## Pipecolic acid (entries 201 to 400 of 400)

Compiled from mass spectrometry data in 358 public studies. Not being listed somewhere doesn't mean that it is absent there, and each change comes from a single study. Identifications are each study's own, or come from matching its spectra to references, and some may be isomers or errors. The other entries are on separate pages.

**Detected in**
leaf (Populus tremula x Populus tremuloides) | 1 study
cultured cells (Porphyromonas gingivalis) | 1 study
brain (Rattus norvegicus) | 1 study
amniotic fluid (Rattus norvegicus) | 1 study
blood serum (Rattus norvegicus) | 1 study
cortex (Rattus norvegicus) | 1 study
gastrocnemius muscle (Rattus norvegicus) | 1 study
skeletal muscle (vastus lateralis) (Rattus norvegicus) | 1 study
kidney (Rattus norvegicus) | 1 study
adrenal gland (Rattus norvegicus) | 1 study
colon (Rattus norvegicus) | 1 study
spleen (Rattus norvegicus) | 1 study
ovary (Rattus norvegicus) | 1 study
lung (Rattus norvegicus) | 1 study
small intestine (Rattus norvegicus) | 1 study
brown adipose tissue (Rattus norvegicus) | 1 study
white adipose tissue (Rattus norvegicus) | 1 study
vena cava (Rattus norvegicus) | 1 study
urine (Rattus norvegicus) | 1 study
cerebrospinal fluid (Rattus norvegicus) | 1 study
cerebral cortex (Rattus norvegicus) | 1 study
adult female worms (Schistosoma mansoni) | 1 study
ovary (Solanum lycopersicum) | 1 study
fruit (Solanum lycopersicum) | 1 study
cultured cells (Staphylococcus aureus) | 1 study
cultured cells (Streptomyces nojiriensis) | 1 study
feces (Sus scrofa) | 1 study
feces (Sus scrofa with Escherichia coli) | 1 study
flag leaf (Triticum aestivum) | 1 study
cultured cells (Trypanosoma brucei brucei) | 1 study
cultured cells (Veillonella parvula) | 1 study
seed (Vigna unguiculata) | 1 study
wine (Vitis vinifera) | 1 study
tadpole (Xenopus tropicalis) | 1 study
endosperm (Zea mays) | 1 study
leaf (Zea mays) | 1 study
gut (microbial community with Mus musculus) | 1 study
small intestine contents (microbial community with Mus musculus) | 1 study
cecal contents (microbial community with Mus musculus) | 1 study
stromatolite mat (microbial community) | 1 study
dental plaque (microbial community with Homo sapiens) | 1 study
cecal microbiota (microbial community) | 1 study
feces (microbial community with Mus musculus) | 1 study
feces (microbial community with Canis lupus familiaris) | 1 study
small intestine lumen (microbial community with Homo sapiens) | 1 study
stool (microbial community with Homo sapiens) | 1 study

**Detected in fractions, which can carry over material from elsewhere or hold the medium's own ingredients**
culture medium (Mus musculus) | 2 studies
cultured cells, culture medium (Acinetobacter johnsonii) | 1 study
cultured cells, culture medium (Acinetobacter radioresistens) | 1 study
egg, polar extract (Apis mellifera) | 1 study
leaf, apoplastic fluid (Arabidopsis thaliana) | 1 study
cultured cells, ethyl acetate extract of culture broth (Escherichia coli) | 1 study
cultured cells, culture medium (Escherichia coli) | 1 study
breast milk, fat fraction (Homo sapiens) | 1 study
breast milk, skim fraction (Homo sapiens) | 1 study
cardiac fibroblasts, culture medium (Homo sapiens) | 1 study
CAR-T cells, culture medium (Homo sapiens) | 1 study
heart interstitial fluid, interstitial fluid (Mus musculus) | 1 study
kidney interstitial fluid, interstitial fluid (Mus musculus) | 1 study
liver interstitial fluid, interstitial fluid (Mus musculus) | 1 study
lung interstitial fluid, interstitial fluid (Mus musculus) | 1 study
cultured cells, culture medium (Veillonella parvula) | 1 study
reactor water, culture medium (microbial community) | 1 study

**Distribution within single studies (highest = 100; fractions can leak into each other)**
Canis lupus familiaris: rectum 100, colon 11, ileum 4, duodenum 2

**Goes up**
amygdala of adult male mice; germ-free vs conventional microbiota, at ZT11: 2.1-fold (n=7)
amygdala of adult male mice; germ-free vs conventional microbiota, at ZT17: 1.8-fold (n=8)
plasma of fasted young adult female mice of the Snell line; Snell dwarf vs normal: 3.7-fold (n=8)
plasma of fasted young adult male mice of the Snell line; Snell dwarf vs normal: 2.2-fold (n=6)
plasma of female NZO/HILtJ mice; Plasmodium chabaudi infection vs uninfected: 1.5-fold (n=10)
blood plasma of healthy omnivorous adult women; 4-day vegetarian diet vs habitual omnivorous diet: 1.6-fold (n=35)
blood plasma of Aldh7a1-/- mice fed a 0.9% lysine diet; lysine alpha-oxidase (150 U/kg, 7 h) vs PBS: 14-fold (n=3)
blood plasma of 15-17 week old mice; Aldh7a1 knockout vs wild type: 9.9-fold (n=3)
serum of adult mice; fasted vs fed in TgL mice after tamoxifen: 1.8-fold (n=4)
culture medium from human bone marrow mesenchymal stromal cells; adipogenic vs control medium, both with normal glucose at 21 days: 2.8-fold (n=4)
brain of Aldh7a1-/- mice fed a 0.9% lysine diet; lysine alpha-oxidase (150 U/kg, 7 h) vs PBS: 26-fold (n=3)
brain of 15-17 week old mice; Aldh7a1 knockout vs wild type: 96-fold (n=3)
bronchoalveolar lavage fluid of adult male C57BL/6 mice; bleomycin (1 week) vs saline: 1.7-fold (n=6)
bronchoalveolar lavage fluid of adult male C57BL/6 mice; bleomycin (2 weeks) vs saline: 1.7-fold (n=6)
activated splenic CD8+ T cells from mice, cultured 24 h with anti-CD3, anti-CD28 and IL-2; Pgd knockout vs Pgd flox/flox control: 1.6-fold (n=3)
cecal content of cefoperazone-treated adult C57BL/6 mice; 24 h after C. difficile challenge vs before challenge: 2.2-fold (n=7)
cecal contents of adult male Swiss Webster mice; Clostridium sporogenes mono-colonization vs germ-free: 6.9-fold (n=4)
cecal contents of adult male Swiss Webster mice; conventional microbiota vs germ-free: 140-fold (n=3)
cecal contents of male 129S1 mice fed a high-fat diet vs cecal contents of male C57BL/6J mice fed a high-fat diet; 129S1 vs C57BL/6J: 2.4-fold (n=6)
cecal contents of male 129S6 mice fed a high-fat diet vs cecal contents of male C57BL/6J mice fed a high-fat diet; 129S6 vs C57BL/6J: 2.4-fold (n=6)
cecal contents of BALB/c mice colonized with a 14-member synthetic human gut microbiota vs cecal contents of germ-free BALB/c mice; 14SM colonization vs germ-free, both on fiber-free diet: 34-fold (n=4)
cecal contents of BALB/c mice colonized with a 14-member synthetic human gut microbiota vs cecal contents of germ-free BALB/c mice; 14SM colonization vs germ-free, both on fiber-rich diet: 28-fold (n=4)
fresh cerebrospinal fluid of CD-1 mice vs fresh cerebrospinal fluid of adult CD-1 mice; embryonic (E14.5) CSF vs adult female CSF, both fresh: 9.1-fold (n=4)
fresh cerebrospinal fluid of CD-1 mice vs fresh cerebrospinal fluid of adult CD-1 mice; embryonic (E14.5) CSF vs adult male CSF, both fresh: 9.3-fold (n=4)
frozen cerebrospinal fluid of CD-1 mice vs frozen cerebrospinal fluid of adult CD-1 mice; embryonic (E14.5) CSF vs adult female CSF, both frozen: 13-fold (n=4)
frozen cerebrospinal fluid of CD-1 mice vs frozen cerebrospinal fluid of adult CD-1 mice; embryonic (E14.5) CSF vs adult male CSF, both frozen: 20-fold (n=4)
cerebrospinal fluid of pediatric acute lymphoblastic leukemia patients; day 18 of induction therapy (including pegylated asparaginase) vs diagnosis before treatment: 3.1-fold (n=57)
cerebrospinal fluid of pediatric acute lymphoblastic leukemia patients; start of consolidation II vs diagnosis before treatment: 2-fold (n=57)
met6 knockout Saccharomyces cerevisiae CEN.PK cells; 2 h methionine removal vs 0 h (methionine-supplemented): 2.9-fold (n=3)
met6 knockout Saccharomyces cerevisiae CEN.PK cells; 4 h methionine removal vs 0 h (methionine-supplemented): 8.3-fold (n=3)
met6 knockout Saccharomyces cerevisiae CEN.PK cells; 15 h methionine removal vs 0 h (methionine-supplemented): 10-fold (n=3)
SAM1 SAM2 double-knockout Saccharomyces cerevisiae cells (CEN.PK); 2 h after SAM withdrawal vs 0 h: 2.3-fold (n=3)
SAM1 SAM2 double-knockout Saccharomyces cerevisiae cells (CEN.PK); 4 h after SAM withdrawal vs 0 h: 3-fold (n=3)
SAM1 SAM2 double-knockout Saccharomyces cerevisiae cells (CEN.PK); 6 h after SAM withdrawal vs 0 h: 3.2-fold (n=3)
SAM1 SAM2 double-knockout Saccharomyces cerevisiae cells (CEN.PK); 15 h after SAM withdrawal vs 0 h: 2.9-fold (n=3)
L4-L5 dorsal root ganglia of adult mice injected with AAV9-Pirt; PP2Cm conditional knockout vs control: 1.8-fold (n=6)
feces of adult male Swiss Webster mice; Bacteroides thetaiotaomicron mono-colonization vs germ-free: 3-fold (n=4)
feces of adult male Swiss Webster mice; Clostridium sporogenes mono-colonization vs germ-free: 5.8-fold (n=4)
feces of adult male Swiss Webster mice; conventional microbiota vs germ-free: 180-fold (n=3)
stool of people with primary Clostridioides difficile infection; week 2 vs week 1 after diagnosis: 1.6-fold (n=46)
stool of people with primary Clostridioides difficile infection; week 4 vs week 1 after diagnosis: 1.5-fold (n=36)
feces of infants and young children; age 24 months vs birth: 5.5-fold (n=40)
feces of adult male C57BL/6 mice; specific pathogen free microbiota vs germ-free: 1.9-fold (n=6)
flag leaves of bread wheat cultivar Sonalika; high temperature vs control temperature, 7 days: 5-fold (n=6)
flag leaves of stay-green bread wheat genotype; high temperature vs control temperature, 7 days: 2.3-fold (n=6)
flag leaves of stay-green bread wheat genotype; high temperature vs control temperature, 10 days: 2-fold (n=6)
human HCT-116 colorectal cancer cells, aqueous-phase metabolite extract; anoxia (0.1% O2) vs normoxia (21% O2): 2-fold (n=10)
hearts of aged (24-month-old) male C57BL/6J mice; LPS (1 mg/kg, 18 h) vs sham control: 2.3-fold (n=5)
heart of symptomatic mice; CHCHD10 S59L/+ knock-in vs wild type: 2.9-fold (n=12)
human HEK293 cells grown in DMEM with 10% dialyzed FBS; ALDH7A1 knockout vs sgTomato control, both treated with PBS vehicle: 3.7-fold (n=6)
magnetically purified Plasmodium falciparum 3D7 trophozoite-infected human red blood cells vs uninfected human red blood cells; P. falciparum-infected vs uninfected red blood cells, both untreated: 140-fold (n=3, technical repeats)
purified 3D7 Plasmodium falciparum-infected human red blood cells; MMV1081413 (10x IC50, 2.5 h) vs no drug: 1.7-fold (n=3)
purified 3D7 Plasmodium falciparum-infected human red blood cells; TCMDC-124553 (10x IC50, 2.5 h) vs no drug: 2-fold (n=3)
human K562 cells cultured in RPMI; 100 nM folic acid vs 2,000 nM folic acid (6 days): 1.8-fold (n=4)
kidney of adult male C57BL/6 mice 21 days after unilateral renal surgery; ischemia-reperfusion injury vs sham: 3.4-fold (n=4)
kidney of 15-17 week old mice; Aldh7a1 knockout vs wild type: 14-fold (n=3)
whole third instar Duponchelia fovealis caterpillars; surviving consortium-inoculated vs control caterpillars: 2300-fold (n=3)
whole 7-day-old zebrafish larvae; ndufs2-/- vs wild type: 4.7-fold (n=3)
liver of adult male and female C57BL/6J mice; high-fat diet with 1.5% BHA vs high-fat diet alone: 2.3-fold (n=14)
liver of 15-17 week old mice; Aldh7a1 knockout vs wild type: 7.1-fold (n=3)
canine MDCK kidney cells; Exoc5 knockdown vs control: 3.3-fold (n=6)
neutrophils isolated from human blood; severe vs mild COVID-19: 1.6-fold (n=26)
right ventricular free wall of adult male rats; monocrotaline with vehicle vs control: 1.9-fold (n=10)
seeds of cowpea (Vigna unguiculata); germinated 24 h (30 °C, 6 h light, 110% water) vs soaked 5 h: 4.2-fold (n=3)
seeds of cowpea (Vigna unguiculata); 35 °C vs 25 °C germination, both dark and 80% water: 1.7-fold (n=3)
seeds of cowpea (Vigna unguiculata); 35 °C vs 25 °C germination, both 12 h light and 140% water: 1.6-fold (n=3)
son bulbs of field-grown Corydalis yanhusuo; maturity period vs expansion period: 2.2-fold (n=3)
uterine fluid of Holstein dairy cows; cows with metritis vs matched cows without metritis, on the day of metritis diagnosis: 9.7-fold (n=52)
white adipose tissue of mice; CLP sepsis (24 h) vs sham surgery, both given serine: 3.1-fold (n=4)
whole Caenorhabditis elegans worms; fasting for 4 hours vs fed ad libitum: 1.6-fold (n=3)

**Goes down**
blood plasma of C57BL/6 mice; high-fat diet vs normal diet: 1.6-fold (n=5)
blood plasma of healthy adults with overweight or obesity; saline placebo infusion 71 h vs before infusion: 1.8-fold (n=10)
blood plasma of healthy adults with overweight or obesity; low-dose glucagon infusion 71 h vs before infusion: 2.2-fold (n=11)
blood plasma of healthy adults with overweight or obesity; high-dose glucagon infusion 71 h vs before infusion: 2.5-fold (n=10)
blood plasma of healthy adults with overweight or obesity; low-dose glucagon vs placebo, both at 71 h of infusion: 1.6-fold (n=10)
blood plasma of healthy adults with overweight or obesity; high-dose glucagon vs placebo, both at 71 h of infusion: 1.6-fold (n=10)
plasma of adult male C57BL/6 mice fasted for 6 h; 4°C vs room temperature exposure for 6 h, fasted: 1.6-fold (n=20)
blood plasma of male C57BL/6 mice; high-fat diet for 10 weeks vs chow diet, both in adult mice: 3.3-fold (n=10)
plasma from adult humans; septic shock vs ambulatory controls: 2.4-fold (n=19)
serum of adult mice; chronic 1% CCl4 vs olive oil control: 1.6-fold (n=6)
serum of adult mice; chronic 5% CCl4 vs olive oil control: 1.6-fold (n=6)
serum of adult mice; chronic 10% CCl4 vs olive oil control: 1.5-fold (n=6)
serum of female C57BL/6J mice bearing subcutaneous tumors; low-fiber purified diet vs chow, both with anti-PD-1: 1.8-fold (n=8)
activated splenic naive CD8+ T cells from male C57BL/6J mice, cultured with anti-CD3, anti-CD28 and IL-2 for 24 h; G6pd knockout vs G6pd control: 10-fold (n=3)
cecal contents of adult C57BL/6 mice; streptomycin treatment vs untreated: 12-fold (n=4)
cecal contents of 129S1/SvImJ mice; high-fat diet (placebo water) vs chow diet: 5.2-fold (n=4)
cecal contents of 129S6/SvEvTac mice; high-fat diet (placebo water) vs chow diet: 3.5-fold (n=4)
cecal contents of C57BL/6J mice; high-fat diet (placebo water) vs chow diet: 4.5-fold (n=3)
cecal contents of 129S1/SvImJ mice; vancomycin vs placebo, both on high-fat diet: 6.1-fold (n=4); this study has 2 more such comparisons
cecal contents of C57BL/6 mice; DSS colitis (1.5% DSS for 5 days) vs control: 1.6-fold (n=5)
luminal contents of the cecum of C57BL/6 mice; amoxicillin vs vehicle: 7.8-fold (n=6)
cells of Staphylococcus aureus hVISA strain MM66; VISA mutant 2 vs parent strain MM66: 1.7-fold (n=3)
trophozoite-stage Plasmodium falciparum 3D7 parasites in cultured human red blood cells; MMV000073 vs DMSO: 4.9-fold (n=4)
trophozoite-stage Plasmodium falciparum 3D7 parasites in cultured human red blood cells; MMV397264 vs DMSO: 4.5-fold (n=4)
trophozoite-stage Plasmodium falciparum 3D7 parasites in cultured human red blood cells; OSM-S-313 vs DMSO: 4-fold (n=4)
culture supernatant of Pseudomonas aeruginosa CW41 in a hollow-fiber infection model; ceftolozane/tazobactam 4.5 g/day vs untreated, at 47 h: 1.8-fold (n=3)
culture supernatant of Pseudomonas aeruginosa CW41 in a hollow-fiber infection model; ceftolozane/tazobactam 9 g/day vs untreated, at 47 h: 1.9-fold (n=3)
feces of germ-free C57BL/6 mice; Bacteroides acidifaciens colonization vs germ-free: 2.5-fold (n=4)
feces of germ-free C57BL/6 mice; Escherichia coli colonization vs germ-free: 4.9-fold (n=3)
feces of healthy adult domestic shorthair research cats; clindamycin with synbiotic (end of 21-day treatment) vs baseline: 3.5-fold (n=7)
stool of healthy adult volunteers; exclusive enteral nutrition diet vs omnivore diet: 2.3-fold (n=10)
feces of healthy adult men; metformin vs control: 2.3-fold (n=20)
gastrocnemius muscle of 11-week-old male C57BL/6J mice; 7 days hindlimb immobilization vs control: 2.2-fold (n=4)
gastrocnemius muscle of 4-month-old male C57BL/6J mice; 48 h fasting vs control: 1.5-fold (n=4)
gastrocnemius muscle of 4-month-old male C57BL/6J mice; Lewis lung carcinoma tumor-bearing vs control: 1.5-fold (n=4)
gastrocnemius muscle of 4-month-old male FoxO1,3,4flox/flox mice; 11-day hindlimb immobilization vs control: 1.7-fold (n=4)
hearts of 5-6-month-old C57BL/6 mice vs hearts of 26-month-old C57BL/6 mice; young (5-6 months) vs old (26 months), both untreated: 1.5-fold (n=10)
human HEK293 cells grown in DMEM with 10% dialyzed FBS; 5 mM N-methyl-arginine vs PBS vehicle, in ALDH7A1 knockout cells: 3-fold (n=3)
human HEK293 cells grown in DMEM with 10% dialyzed FBS; 10 mM N-methyl-arginine vs PBS vehicle, in ALDH7A1 knockout cells: 4.7-fold (n=3)
human HEK293 cells grown in DMEM with 10% dialyzed FBS; 20 mM N-methyl-arginine vs PBS vehicle, in ALDH7A1 knockout cells: 3.2-fold (n=3)
human HOG oligodendroglioma cells expressing empty vector; BAY 2402234 vs DMSO, in empty-vector cells: 1.8-fold (n=8)
P. falciparum 3D7-infected human erythrocyte cultures; indolmycin vs untreated, 68 h after drug administration (second cycle, 24 hpi): 1.7-fold (n=3)
P. falciparum 3D7-infected human erythrocyte cultures; indolmycin vs untreated, 78 h after drug administration (second cycle, 34 hpi): 3.1-fold (n=3)
P. falciparum 3D7-infected human erythrocyte cultures; indolmycin vs untreated, 88 h after drug administration (second cycle, 44 hpi): 4.7-fold (n=3)
MACS-purified trophozoite-stage Plasmodium falciparum 3D7-infected human red blood cells; MLN0128 (10x IC50, 2.5 h) vs untreated: 2.4-fold (n=3)
magnet-purified trophozoite-stage Plasmodium falciparum 3D7-infected human red blood cells; compound 25 vs DMSO: 1.9-fold (n=4)
magnetically purified Plasmodium falciparum 3D7-infected red blood cells; AZD0156 (10x IC50, 2.5 h) vs no drug: 3.3-fold (n=3)
magnet-purified Plasmodium falciparum 3D7-infected human red blood cells; tadalafil analogue compound 16 (10x IC50, 2.5 h) vs DMSO: 2.3-fold (n=3, technical repeats)
magnet-purified Plasmodium falciparum 3D7-infected human red blood cells; tadalafil analogue compound 19 (10x IC50, 2.5 h) vs DMSO: 3.8-fold (n=3, technical repeats)
magnet-purified Plasmodium falciparum 3D7-infected human red blood cells; tadalafil analogue compound 33 (10x IC50, 2.5 h) vs DMSO: 3.2-fold (n=3, technical repeats)
magnet-purified Plasmodium falciparum 3D7-infected human red blood cells; tadalafil analogue compound 35 (10x IC50, 2.5 h) vs DMSO: 5-fold (n=3, technical repeats)
magnet-purified Plasmodium falciparum 3D7-infected human red blood cells; tadalafil analogue compound 4 (10x IC50, 2.5 h) vs DMSO: 3.1-fold (n=3, technical repeats)
MACS-purified Plasmodium falciparum 3D7 infected human red blood cells at about 24 h post-invasion; 8TTE vs DMSO control: 1.8-fold (n=9)
MACS-purified Plasmodium falciparum 3D7 infected human red blood cells at about 24 h post-invasion; artemisinin vs DMSO control: 1.9-fold (n=9)
MACS-purified Plasmodium falciparum 3D7 infected human red blood cells at about 24 h post-invasion; chloroquine vs DMSO control: 1.9-fold (n=9)
leaves of in vitro cultured hybrid aspen T89 shoots; 2.0% PEG6000 vs no PEG6000 in wild type: 11-fold (n=5)
human red blood cells cultured in vitro; bilirubin (41 µM, 8 h) vs DMSO, infected cells: 5.3-fold (n=5)
human red blood cells cultured in vitro; bilirubin (41 µM, 12 h) vs DMSO, infected cells: 5.2-fold (n=5)
aerial parts of 18-day-old Arabidopsis thaliana Col-0 plants grown on MS medium; mto1 mutant vs wild type: 2.3-fold (n=13)
urine of patients with lung cancer; last week before death vs more than 12 weeks before death: 1.8-fold (n=25)
whole adult Drosophila melanogaster flies; males vs females, both 5 days old: 2-fold (n=3)

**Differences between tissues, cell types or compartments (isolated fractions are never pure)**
intestinal contents of healthy adult dogs; colon vs ileum: 6.1-fold higher (n=6)
Mus musculus; kidney vs liver: 2.4-fold lower (n=3)
Mus musculus interstitial fluid; kidney vs heart interstitial fluid: 1.7-fold higher (n=8)
Mus musculus; liver vs heart: 1.8-fold higher (n=8)
Mus musculus; portal vein vs cardiac plasma, 129S6 mice: 1.5-fold lower (n=6)